== US8 – Membrane glycoprotein US8 in Human cytomegalovirus ==

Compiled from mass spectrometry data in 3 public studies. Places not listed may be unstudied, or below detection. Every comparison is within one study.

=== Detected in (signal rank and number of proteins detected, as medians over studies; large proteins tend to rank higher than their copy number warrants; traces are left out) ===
• fibroblasts (Homo sapiens with Human betaherpesvirus 5)	#3800 of 6900 (1 study)
• fibroblasts (Homo sapiens with human cytomegalovirus)	#3700 of 6600 (1 study)
• HFFF2 cells (Homo sapiens with Human betaherpesvirus 5)	#3900 of 6800 (1 study)
• HFFF-TERT fibroblasts (Homo sapiens with Human betaherpesvirus 5)	#4700 of 7800 (1 study)